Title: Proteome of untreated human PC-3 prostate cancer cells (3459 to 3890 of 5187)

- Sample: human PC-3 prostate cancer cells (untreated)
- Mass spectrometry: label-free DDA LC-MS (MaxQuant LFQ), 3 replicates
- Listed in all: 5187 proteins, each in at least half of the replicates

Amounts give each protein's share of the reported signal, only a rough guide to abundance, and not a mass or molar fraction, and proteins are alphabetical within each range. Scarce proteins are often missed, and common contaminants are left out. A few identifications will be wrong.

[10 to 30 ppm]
ABRAXAS2 (BRISC complex subunit Abraxas 2); ACBD5 (Acyl-CoA-binding domain-containing protein 5); ACTN2 (Alpha-actinin-2); ACTR10 (Actin-related protein 10); AFG2B (ATPase family gene 2 protein homolog B); AIFM2 (Ferroptosis suppressor protein 1); AKAP10 (A-kinase anchor protein 10, mitochondrial); AMPD2 (AMP deaminase 2); ANKRD13A (Ankyrin repeat domain-containing protein 13A).
ANKRD17 (Ankyrin repeat domain-containing protein 17); ANKZF1 (tRNA endonuclease ANKZF1); AP1S1 (AP-1 complex subunit sigma-1A); APIP (Methylthioribulose-1-phosphate dehydratase); APPL2 (DCC-interacting protein 13-beta); ARG2 (Arginase-2, mitochondrial); ARIH2 (E3 ubiquitin-protein ligase ARIH2); ARL6IP4 (ADP-ribosylation factor-like protein 6-interacting protein 4); ATG16L1 (Autophagy-related protein 16-1).
ATP2C1 (Calcium-transporting ATPase type 2C member 1); ATP9A (Probable phospholipid-transporting ATPase IIA); B3GAT3 (Galactosylgalactosylxylosylprotein 3-beta-glucuronosyltransferase 3); BICC1 (Protein bicaudal C homolog 1); BPNT2 (Golgi-resident adenosine 3',5'-bisphosphate 3'-phosphatase); C2CD5 (C2 domain-containing protein 5); C8orf82 (UPF0598 protein C8orf82); CASP6 (Caspase-6); CCDC88A (Girdin).
CCDC9B (Coiled-coil domain-containing protein 9B); CDK12 (Cyclin-dependent kinase 12); CDK7 (Cyclin-dependent kinase 7); CGGBP1 (CGG triplet repeat-binding protein 1); CHCHD6 (MICOS complex subunit MIC25); CHD1L (Chromodomain-helicase-DNA-binding protein 1-like); COX15 (Heme A synthase COX15); CPPED1 (Serine/threonine-protein phosphatase CPPED1); CPVL (Probable serine carboxypeptidase CPVL).
CREB1/ATF1 (Cyclic AMP-responsive element-binding protein 1); CSNK1D (Casein kinase I isoform delta); CST3 (Cystatin-C); CTR9 (RNA polymerase-associated protein CTR9 homolog); CWC15 (Spliceosome-associated protein CWC15 homolog); DDX49 (Probable ATP-dependent RNA helicase DDX49); DNAJC1 (DnaJ homolog subfamily C member 1); DST (Dystonin); EGLN1 (Egl nine homolog 1).
EMC8 (ER membrane protein complex subunit 8); EPB41L1 (Band 4.1-like protein 1); EPHX2 (Bifunctional epoxide hydrolase 2); EXOC6B (Exocyst complex component 6B); FARS2 (Phenylalanine--tRNA ligase, mitochondrial); FIBP (Acidic fibroblast growth factor intracellular-binding protein); FNBP1 (Formin-binding protein 1); FTO (Alpha-ketoglutarate-dependent dioxygenase FTO); FUNDC2 (FUN14 domain-containing protein 2).
GABPA (GA-binding protein alpha chain); GCAT (2-amino-3-ketobutyrate coenzyme A ligase, mitochondrial); GCSH (Glycine cleavage system H protein, mitochondrial); GNAI3 (Guanine nucleotide-binding protein G(i) subunit alpha-3); GPATCH4 (G patch domain-containing protein 4); GPX8 (Probable glutathione peroxidase 8); GSTM4/GSTM1 (Glutathione S-transferase Mu 4); GTF2H1 (General transcription factor IIH subunit 1); GTF3C2 (General transcription factor 3C polypeptide 2).
GTF3C5 (General transcription factor 3C polypeptide 5); HAUS5 (HAUS augmin-like complex subunit 5); HCLS1 (Hematopoietic lineage cell-specific protein); HEATR5B (HEAT repeat-containing protein 5B); HINT3 (Adenosine 5'-monophosphoramidase HINT3); HTT (Huntingtin); HYPK (Huntingtin-interacting protein K); IFT25 (Intraflagellar transport protein 25 homolog); INPPL1 (Phosphatidylinositol 3,4,5-trisphosphate 5-phosphatase 2).
INTS13 (Integrator complex subunit 13); INTS2 (Integrator complex subunit 2); INTS4 (Integrator complex subunit 4); JUNB (Transcription factor JunB); KCNMA1 (Calcium-activated potassium channel subunit alpha-1); L1RE1 (LINE-1 retrotransposable element ORF1 protein); LAMB2 (Laminin subunit beta-2); LAMTOR5 (Ragulator complex protein LAMTOR5); LDLR (Low-density lipoprotein receptor).
LEO1 (RNA polymerase-associated protein LEO1); LRRC57 (Leucine-rich repeat-containing protein 57); LRRC8E (Volume-regulated anion channel subunit LRRC8E); MAEA (E3 ubiquitin-protein transferase MAEA); MAN1B1 (Endoplasmic reticulum mannosyl-oligosaccharide 1,2-alpha-mannosidase); MAN2C1 (Alpha-mannosidase 2C1); MAP2K4 (Dual specificity mitogen-activated protein kinase kinase 4); MAP7 (Ensconsin); MAPKAPK2 (MAP kinase-activated protein kinase 2).
MECR (Enoyl-[acyl-carrier-protein] reductase, mitochondrial); MED12 (Mediator of RNA polymerase II transcription subunit 12); MED24 (Mediator of RNA polymerase II transcription subunit 24); MET (Hepatocyte growth factor receptor); METTL26 (Methyltransferase-like 26); MMTAG2 (Multiple myeloma tumor-associated protein 2); MOCS3 (Adenylyltransferase and sulfurtransferase MOCS3); MPC2 (Mitochondrial pyruvate carrier 2); MRPL33 (Large ribosomal subunit protein bL33m).
MRPL55 (Large ribosomal subunit protein mL55); MRPS12 (Small ribosomal subunit protein uS12m); MRPS28 (Small ribosomal subunit protein bS1m); NCBP3 (Nuclear cap-binding protein subunit 3); NDUFA11 (NADH dehydrogenase [ubiquinone] 1 alpha subcomplex subunit 11); NEK7 (Serine/threonine-protein kinase Nek7); NELFE (Negative elongation factor E); NEU1 (Sialidase-1); NFYC (Nuclear transcription factor Y subunit gamma).
NLE1 (Notchless protein homolog 1); NSL1 (Kinetochore-associated protein NSL1 homolog); NT5C (5'(3')-deoxyribonucleotidase, cytosolic type); NUB1 (NEDD8 ultimate buster 1); ORC2 (Origin recognition complex subunit 2); ORC3 (Origin recognition complex subunit 3); OSBPL9 (Oxysterol-binding protein-related protein 9); PACS1 (Phosphofurin acidic cluster sorting protein 1); PAK1IP1 (p21-activated protein kinase-interacting protein 1).
PAM16 (Mitochondrial import inner membrane translocase subunit TIM16); PARP9 (Protein mono-ADP-ribosyltransferase PARP9); PCCA (Propionyl-CoA carboxylase alpha chain, mitochondrial); PHAX (Phosphorylated adapter RNA export protein); PHKB (Phosphorylase b kinase regulatory subunit beta); PI4K2B (Phosphatidylinositol 4-kinase type 2-beta); PIGU (GPI-anchor transamidase component PIGU); PIK3R2 (Phosphatidylinositol 3-kinase regulatory subunit beta); PKP2 (Plakophilin-2).
POLR1E (DNA-directed RNA polymerase I subunit RPA49); PPIL4 (Peptidyl-prolyl cis-trans isomerase-like 4); PPWD1 (Peptidylprolyl isomerase domain and WD repeat-containing protein 1); PRKAB1 (5'-AMP-activated protein kinase subunit beta-1); PRKACB (cAMP-dependent protein kinase catalytic subunit beta); PRKCA (Protein kinase C alpha type); PROCR (Endothelial protein C receptor); PSEN1 (Presenilin-1); RBMS2 (RNA-binding motif, single-stranded-interacting protein 2).
REPS1 (RalBP1-associated Eps domain-containing protein 1); RNF31 (E3 ubiquitin-protein ligase RNF31); RRM2B (Ribonucleoside-diphosphate reductase subunit M2 B); SENP3 (Sentrin-specific protease 3); SEPTIN5 (Septin-5); SETD3 (Actin-histidine N-methyltransferase); SIGMAR1 (Sigma non-opioid intracellular receptor 1); SLC12A7 (Solute carrier family 12 member 7); SLC25A16 (Solute carrier family 25 member 16).
SNAPIN (SNARE-associated protein Snapin); SNX8 (Sorting nexin-8); SPECC1L (Cytospin-A); SPG7 (Mitochondrial inner membrane m-AAA protease component paraplegin); STBD1 (Starch-binding domain-containing protein 1); STK3 (Serine/threonine-protein kinase 3); STRIP1 (Striatin-interacting protein 1); SUDS3 (Sin3 histone deacetylase corepressor complex component SDS3); SUGP2 (SURP and G-patch domain-containing protein 2).
SULF2 (Extracellular sulfatase Sulf-2); SYNE2 (Nesprin-2); SYVN1 (E3 ubiquitin-protein ligase synoviolin); SZRD1 (SUZ RNA-binding domain-containing); TAOK1 (Serine/threonine-protein kinase TAO1); TERF2 (Telomeric repeat-binding factor 2); TIMP1 (Metalloproteinase inhibitor 1); TOP3A (DNA topoisomerase 3-alpha); TSEN34 (tRNA-splicing endonuclease subunit Sen34).
TUBGCP4 (Gamma-tubulin complex component 4); TXN2 (Thioredoxin, mitochondrial); UCK2 (Uridine-cytidine kinase 2); UFSP2 (Ufm1-specific protease 2); URB1 (Nucleolar pre-ribosomal-associated protein 1); USE1 (Vesicle transport protein USE1); USP11 (Ubiquitin carboxyl-terminal hydrolase 11); USP24 (Ubiquitin carboxyl-terminal hydrolase 24); UTP11 (Probable U3 small nucleolar RNA-associated protein 11).
VPS13A (Intermembrane lipid transfer protein VPS13A); VPS41 (Vacuolar protein sorting-associated protein 41 homolog); WDR6 (tRNA (34-2'-O)-methyltransferase regulator WDR6); XAB2 (Pre-mRNA-splicing factor SYF1); YIPF2 (Protein YIPF2); YIPF3 (Protein YIPF3); YTHDF1 (YTH domain-containing family protein 1); ZC2HC1A (Zinc finger C2HC domain-containing protein 1A); ZC3H7B (Zinc finger CCCH domain-containing protein 7B).
ZFC3H1 (Zinc finger C3H1 domain-containing protein); ZFYVE1 (Zinc finger FYVE domain-containing protein 1); ZNF346 (Zinc finger protein 346); ZNF503 (Zinc finger protein 503).

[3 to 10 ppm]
AACS (Acetoacetyl-CoA synthetase); AARSD1 (Alanyl-tRNA editing protein Aarsd1); ABCC3 (ATP-binding cassette sub-family C member 3); ADARB1 (Double-stranded RNA-specific editase 1); AGPAT3 (1-acyl-sn-glycerol-3-phosphate acyltransferase gamma); AGRN (Agrin); AGTRAP (Type-1 angiotensin II receptor-associated protein); AJUBA (LIM domain-containing protein ajuba); ALDH3A1 (Aldehyde dehydrogenase, dimeric NADP-preferring); ARHGEF7 (Rho guanine nucleotide exchange factor 7); ARRB1 (Beta-arrestin-1); ASAP2 (Arf-GAP with SH3 domain, ANK repeat and PH domain-containing protein 2); ASF1A (Histone chaperone ASF1A); ATPAF2 (ATP synthase mitochondrial F1 complex assembly factor 2); BAK1 (Bcl-2 homologous antagonist/killer); BNIP2 (BCL2/adenovirus E1B 19 kDa protein-interacting protein 2); BRK1 (Protein BRICK1); C2orf49 (Ashwin); CACTIN (Splicing factor Cactin); CAMSAP3 (Calmodulin-regulated spectrin-associated protein 3); CCDC102A (Coiled-coil domain-containing protein 102A); CCDC90B (Coiled-coil domain-containing protein 90B, mitochondrial); CCDC93 (Coiled-coil domain-containing protein 93); CDC42BPA (Serine/threonine-protein kinase MRCK alpha); CDKN2C (Cyclin-dependent kinase 4 inhibitor C); CHD8 (Chromodomain-helicase-DNA-binding protein 8); CHMP7 (Charged multivesicular body protein 7); CHRAC1 (Chromatin accessibility complex protein 1); CKAP2 (Cytoskeleton-associated protein 2).
CNNM3 (Metal transporter CNNM3); CNTNAP1 (Contactin-associated protein 1); COQ5 (2-methoxy-6-polyprenyl-1,4-benzoquinol methylase, mitochondrial); CORO1A (Coronin-1A); CORO7 (Coronin-7); CPSF4 (Cleavage and polyadenylation specificity factor subunit 4); CTCF (Transcriptional repressor CTCF); CTDSPL2 (CTD small phosphatase-like protein 2); CYP20A1 (Cytochrome P450 20A1); CYP2S1 (Cytochrome P450 2S1); D2HGDH (D-2-hydroxyglutarate dehydrogenase, mitochondrial); DDA1 (DET1- and DDB1-associated protein 1); DDI2 (Protein DDI1 homolog 2); DEGS1 (Sphingolipid delta(4)-desaturase DES1); DENND4C (DENN domain-containing protein 4C); DGKA (Diacylglycerol kinase alpha); DIAPH2 (Protein diaphanous homolog 2); DMAP1 (DNA methyltransferase 1-associated protein 1); DNAJA4 (DnaJ homolog subfamily A member 4); DNAJB12 (DnaJ homolog subfamily B member 12); DNAJB6 (DnaJ homolog subfamily B member 6); DNTTIP1 (Deoxynucleotidyltransferase terminal-interacting protein 1); DPF2 (Zinc finger protein ubi-d4); DPH5 (Diphthine methyl ester synthase); DTNB (Dystrobrevin beta); ECD (Protein ecdysoneless homolog); ECHDC1 (Ethylmalonyl-CoA decarboxylase); ELP2 (Elongator complex protein 2); EML3 (Echinoderm microtubule-associated protein-like 3).
ENDOD1 (Endonuclease domain-containing 1 protein); EPB41 (Protein 4.1); EPG5 (Ectopic P granules protein 5 homolog); ERBIN (Erbin); ERC1 (ELKS/Rab6-interacting/CAST family member 1); FADS2 (Acyl-CoA 6-desaturase); FAM111A (Serine protease FAM111A); FAM120C (Constitutive coactivator of PPAR-gamma-like protein 2); FAM210B (Protein FAM210B, mitochondrial); FARP1 (FERM, ARHGEF and pleckstrin domain-containing protein 1); FBLIM1 (Filamin-binding LIM protein 1); FBXO3 (F-box only protein 3); FCGRT (IgG receptor FcRn large subunit p51); FMNL1 (Formin-like protein 1); GCC2 (GRIP and coiled-coil domain-containing protein 2); GINS4 (DNA replication complex GINS protein SLD5); GIT2 (ARF GTPase-activating protein GIT2); GLA (Alpha-galactosidase A); GLE1 (mRNA export factor GLE1); GOLGA7 (Golgin subfamily A member 7); GOLPH3 (Golgi phosphoprotein 3); GPT2 (Alanine aminotransferase 2); GRAMD1B (Protein Aster-B); GRK2 (Beta-adrenergic receptor kinase 1); GSK3A (Glycogen synthase kinase-3 alpha); GTF2E2 (Transcription initiation factor IIE subunit beta); GTPBP3 (5-taurinomethyluridine-[tRNA] synthase subunit GTPB3, mitochondrial); GULP1 (PTB domain-containing engulfment adapter protein 1); GUSB (Beta-glucuronidase).
H3BN98 (40S ribosomal protein S15a); HACD2 (Very-long-chain (3R)-3-hydroxyacyl-CoA dehydratase 2); HEATR3 (HEAT repeat-containing protein 3); HEXA (Beta-hexosaminidase subunit alpha); HIGD1A/HIGD1C (HIG1 domain family member 1A, mitochondrial); HIP1 (Huntingtin-interacting protein 1); HOOK2 (Protein Hook homolog 2); HSD17B11 (Estradiol 17-beta-dehydrogenase 11); HSF1 (Heat shock factor protein 1); ICMT (Protein-S-isoprenylcysteine O-methyltransferase); IFIT1 (Antiviral innate immune response effector IFIT1); IMPACT (Protein IMPACT); INA (Alpha-internexin); INTS10 (Integrator complex subunit 10); INTS6 (Integrator complex subunit 6); IRF2BP1 (Interferon regulatory factor 2-binding protein 1); ITFG1 (T-cell immunomodulatory protein); KIF14 (Kinesin-like protein KIF14); LAMA5 (Laminin subunit alpha-5); LAMB1 (Laminin subunit beta-1); LAMC2 (Laminin subunit gamma-2); LETMD1 (LETM1 domain-containing protein 1); LRCH3 (DISP complex protein LRCH3); LRRC1 (Leucine-rich repeat-containing protein 1); LRRC38 (Leucine-rich repeat-containing protein 38); LRWD1 (Leucine-rich repeat and WD repeat-containing protein 1); LYRM4 (LYR motif-containing protein 4); MAK16 (Protein MAK16 homolog); MAN2B2 (Epididymis-specific alpha-mannosidase).
MAP2K7 (Dual specificity mitogen-activated protein kinase kinase 7); MAPRE3 (Microtubule-associated protein RP/EB family member 3); MARK3 (MAP/microtubule affinity-regulating kinase 3); MB21D2 (Nucleotidyltransferase MB21D2); MBD3 (Methyl-CpG-binding domain protein 3); MCMBP (Mini-chromosome maintenance complex-binding protein); MELTF (Melanotransferrin); MEN1 (Menin); MINDY4 (Probable ubiquitin carboxyl-terminal hydrolase MINDY-4); MMP14 (Matrix metalloproteinase-14); MORF4L2 (Mortality factor 4-like protein 2); MRPL40 (Large ribosomal subunit protein mL40); MRPL57 (Large ribosomal subunit protein mL63); MT-ND5 (NADH-ubiquinone oxidoreductase chain 5); MTARC2 (Mitochondrial amidoxime reducing component 2); MTM1 (Myotubularin); MTMR12 (Myotubularin-related protein 12); MTPAP (Poly(A) RNA polymerase, mitochondrial); MUC5B (Mucin-5B); MVK (Mevalonate kinase); NCK1 (SH2/SH3 adapter protein NCK1); NDUFA2 (NADH dehydrogenase [ubiquinone] 1 alpha subcomplex subunit 2); NDUFAF1 (Complex I intermediate-associated protein 30, mitochondrial); NDUFB11 (NADH dehydrogenase [ubiquinone] 1 beta subcomplex subunit 11, mitochondrial); NDUFS5 (NADH dehydrogenase [ubiquinone] iron-sulfur protein 5); NDUFS6 (NADH dehydrogenase [ubiquinone] iron-sulfur protein 6, mitochondrial); NEB (Nebulin); NECAP2 (Adaptin ear-binding coat-associated protein 2); NEXN (Nexilin).
NGLY1 (Peptide-N(4)-(N-acetyl-beta-glucosaminyl)asparagine amidase); NMT2 (Glycylpeptide N-tetradecanoyltransferase 2); NOP53 (Ribosome biogenesis protein NOP53); NRAS (GTPase NRas); NUDT16 (U8 snoRNA-decapping enzyme); NUFIP2 (FMR1-interacting protein NUFIP2); OSBPL3 (Oxysterol-binding protein-related protein 3); PALS1 (Protein PALS1); PDCD2L (Programmed cell death protein 2-like); PDE6D (Retinal rod rhodopsin-sensitive cGMP 3',5'-cyclic phosphodiesterase subunit delta); PEX16 (Peroxisomal membrane protein PEX16); PHC2 (Polyhomeotic-like protein 2); PI4KB (Phosphatidylinositol 4-kinase beta); PLEKHF1 (Pleckstrin homology domain-containing family F member 1); PLPP3 (Phospholipid phosphatase 3); POLR1F (DNA-directed RNA polymerase I subunit RPA43); POLR1G (DNA-directed RNA polymerase I subunit RPA34); POLR2G (DNA-directed RNA polymerase II subunit RPB7); POM121C/POM121 (Nuclear envelope pore membrane protein POM 121C); POU2F1/POU2F3/POU2F2 (POU domain, class 2, transcription factor 1); PPP1R13L (RelA-associated inhibitor); PRCC (Proline-rich protein PRCC); PRIM2 (DNA primase large subunit); PRKCD (Protein kinase C delta type); PSMG4 (Proteasome assembly chaperone 4); PTPMT1 (Phosphatidylglycerophosphatase and protein-tyrosine phosphatase 1); PUM2 (Pumilio homolog 2); PXDN (Peroxidasin homolog); QPCTL (Glutaminyl-peptide cyclotransferase-like protein).
RAB4B (Ras-related protein Rab-4B); RABL3 (Rab-like protein 3); RAD18 (E3 ubiquitin-protein ligase RAD18); RALGAPB (Ral GTPase-activating protein subunit beta); RANBP9 (Ran-binding protein 9); RBFOX2/RBFOX1/RBFOX3 (RNA binding protein fox-1 homolog 2); RBM15B (Putative RNA-binding protein 15B); RBMS1 (RNA-binding motif, single-stranded-interacting protein 1); RCC1L (RCC1-like G exchanging factor-like protein); RCN3 (Reticulocalbin-3); REEP6 (Receptor expression-enhancing protein 6); REPIN1 (DNA-binding protein REPIN1); RETREG3 (Reticulophagy regulator 3); RFX1 (MHC class II regulatory factor RFX1); RMC1 (Regulator of MON1-CCZ1 complex); RPS19BP1 (Active regulator of SIRT1); RPS6KA4 (Ribosomal protein S6 kinase alpha-4); SAMD9 (Sterile alpha motif domain-containing protein 9); SAP130 (Histone deacetylase complex subunit SAP130); SCAMP4 (Secretory carrier-associated membrane protein 4); SCFD2 (Sec1 family domain-containing protein 2); SCML2 (Sex comb on midleg-like protein 2); SDR39U1 (Epimerase family protein SDR39U1); SEC61G (Protein transport protein Sec61 subunit gamma); SERINC1 (Serine incorporator 1); SERPINE1 (Plasminogen activator inhibitor 1); SETD1A (Histone-lysine N-methyltransferase SETD1A); SETD7 (Histone-lysine N-methyltransferase SETD7); SH2D4A (SH2 domain-containing protein 4A).
SH3BP1 (SH3 domain-binding protein 1); SH3BP4 (SH3 domain-binding protein 4); SIX4 (Homeobox protein SIX4); SLAIN2 (SLAIN motif-containing protein 2); SLC12A9 (Solute carrier family 12 member 9); SLC30A9 (Proton-coupled zinc antiporter SLC30A9, mitochondrial); SLC39A14 (Metal cation symporter ZIP14); SLC4A1AP (Kanadaptin); SMAP1 (Stromal membrane-associated protein 1); SMARCA2 (SWI/SNF-related matrix-associated actin-dependent regulator of chromatin subfamily A member 2); SPG11 (Spatacsin); STARD7 (StAR-related lipid transfer protein 7, mitochondrial); STK38L (Serine/threonine-protein kinase 38-like); STRN4 (Striatin-4); STX16 (Syntaxin-16); STX8 (Syntaxin-8); SYNGR1 (Synaptogyrin-1); TAB1 (TGF-beta-activated kinase 1 and MAP3K7-binding protein 1); TBC1D10B (TBC1 domain family member 10B); TBC1D4 (TBC1 domain family member 4); TBC1D9B (TBC1 domain family member 9B); TFB1M (Dimethyladenosine transferase 1, mitochondrial); TIMM23/TIMM23B (Mitochondrial import inner membrane translocase subunit Tim23); TLN2 (Talin-2); TMEM14C (Transmembrane protein 14C); TMEM209 (Transmembrane protein 209); TMTC3 (Protein O-mannosyl-transferase TMTC3); TRIM24 (Transcription intermediary factor 1-alpha); TRIM26 (Tripartite motif-containing protein 26).
TRMT1L (tRNA (guanine(27)-N(2))-dimethyltransferase); TSSC4 (U5 small nuclear ribonucleoprotein TSSC4); TTC19 (Tetratricopeptide repeat protein 19, mitochondrial); TTC27 (Tetratricopeptide repeat protein 27); UBE2L6 (Ubiquitin/ISG15-conjugating enzyme E2 L6); UPF3B (Regulator of nonsense transcripts 3B); UXT (Protein UXT); VKORC1L1 (Vitamin K epoxide reductase complex subunit 1-like protein 1); VMA22 (Vacuolar ATPase assembly protein VMA22); VPS53 (Vacuolar protein sorting-associated protein 53 homolog); WIPF2 (WAS/WASL-interacting protein family member 2); XPNPEP3 (Xaa-Pro aminopeptidase 3); ZDHHC5 (Palmitoyltransferase ZDHHC5); ZFAND1 (AN1-type zinc finger protein 1); ZNF687 (Zinc finger protein 687); ZNF800 (Zinc finger protein 800).